## Probable inactive tRNA-specific adenosine deaminase-like protein 3 (Adat3) in Mus musculus

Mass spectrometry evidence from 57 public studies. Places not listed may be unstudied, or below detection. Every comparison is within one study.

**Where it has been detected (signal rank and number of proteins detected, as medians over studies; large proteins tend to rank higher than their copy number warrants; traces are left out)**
  E0771 cells [rank 3000 of 6000 (1 study)]
  naive CD4+ T cells [rank 2800 of 4500 (1 study)]
  glomerulus [rank 3500 of 6300 (1 study)]
  BMA3.1A7 cells [rank 3300 of 5500 (1 study)]
  immortalized bone marrow-derived macrophages [rank 3400 of 5600 (2 studies, 3300 to 3500)]
  pancreas [rank 4200 of 7900 (1 study)]
  embryonic stem cells [rank 3800 of 5900 (8 studies, middle half 3400 to 4100)]
  round spermatids [rank 4000 of 6100 (2 studies, 3400 to 4600)]
  CD8+ T cells [rank 4300 of 7400 (4 studies, 4000 to 4800)]
  CGR8 cells [rank 3900 of 6000 (1 study)]
  testis [rank 4900 of 9500 (2 studies, 4200 to 5700)]
  RAW264.7 cells [rank 4000 of 6200 (1 study)]
  embryonic fibroblasts [rank 4300 of 6900 (8 studies, middle half 3600 to 4600)]
  bone marrow [rank 4100 of 6200 (1 study)]
  ML-1 cells [rank 4500 of 7100 (1 study)]
  large intestine [rank 4600 of 7300 (1 study)]
  IMG microglial cells [rank 5000 of 8100 (1 study)]
  BV-2 cells [rank 4700 of 7100 (2 studies, 4100 to 5300)]
  Hepa 1-6 cells [rank 5000 of 7800 (1 study)]
  cortical neurons [rank 5300 of 8600 (1 study)]
  bone marrow-derived macrophages [rank 5200 of 8000 (2 studies, 4800 to 5700)]
  neuroblastoma tumor [rank 5300 of 8200 (2 studies, 3900 to 6700)]
  spleen [rank 5100 of 7400 (2 studies, 4600 to 5700)]
  thymus [rank 5400 of 7900 (2 studies, 5300 to 5500)]
  kidney glomerulus [rank 5900 of 8800 (1 study)]
  pancreatic islets [rank 5900 of 8500 (2 studies, 5900 to 6000)]

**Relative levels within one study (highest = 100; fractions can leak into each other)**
  fractions of neural stem cells: cytosol 100, whole 44, nucleus 23

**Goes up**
  single pre-implantation mouse embryos; FOXO inhibitor vs none, both with L-carnitine under mTOR inhibitor for 5 days: 1.5-fold (n=5)
  mouse embryonic fibroblasts and early iPSC colonies during reprogramming with Yamanaka factors; day 3 vs day 0 of reprogramming, wild-type: quantified only in WT day 3 (n=3)
  immortalized mouse embryonic fibroblasts; Lonp1 siRNA knockdown (48 h) vs non-targeting siRNA: quantified only in LONP1 KD (n=3)
  mouse NIH-3T3 fibroblasts; valinomycin vs vehicle: 1.7-fold (n=3)
  sorted male germ cells from mouse testis; round spermatids vs late diplotene spermatocytes: 1.7-fold (n=3)

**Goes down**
  B cells purified from lymph nodes of adult C57BL/6 mice; anti-IgM (40 h) vs naive: 1.5-fold (n=3)
  mouse embryonic fibroblasts and early iPSC colonies during reprogramming with Yamanaka factors; CYLD-deficient vs wild-type, day 4 of reprogramming: quantified only in WT day 4 (n=3)
  ZFP143-FKBP knock-in E14 mouse embryonic stem cells; dTAG-V1 (24 h) vs DMSO: 1.6-fold (n=4)
  immortalized bone-marrow-derived macrophages from mice; extracellular Kdo2-lipid A (1 ng/mL, 24 h) vs untreated: 5-fold (n=3)
  immortalized bone-marrow-derived macrophages from mice; Pam3CSK4 priming then transfected Kdo2-lipid A vs untreated: 2.5-fold (n=3)
  immortalized bone-marrow-derived macrophages from mice; Pam3CSK4 priming then transfected lipid IVa vs untreated: 5-fold (n=3)
  cultured primary mouse mast cells; IL-4 vs untreated: 1.7-fold (n=4)
  cultured primary mouse mast cells; IgE and IL-33 vs untreated: 1.8-fold (n=4)
  cultured primary mouse mast cells; IL-4 and IL-33 vs untreated: 2.4-fold (n=4)
  cultured primary mouse mast cells; IgE, IL-4 and IL-33 vs untreated: 4-fold (n=4)
  mouse NIH-3T3 fibroblasts; valinomycin with oleic acid vs valinomycin alone: quantified only in Valinomycin (n=3)
  oocytes isolated from mouse ovaries; postnatal day 5 vs day 2: quantified only in P2 (n=6)
  subcutaneous white adipose tissue of male C57BL/6J mice; cold (5 °C) vs thermoneutral (30 °C), 3 weeks: quantified only in sWAT thermoneutral (n=5)

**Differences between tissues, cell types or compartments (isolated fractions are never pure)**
  mouse neural stem cells; nucleus vs cytosol: 4.3-fold lower (n=4)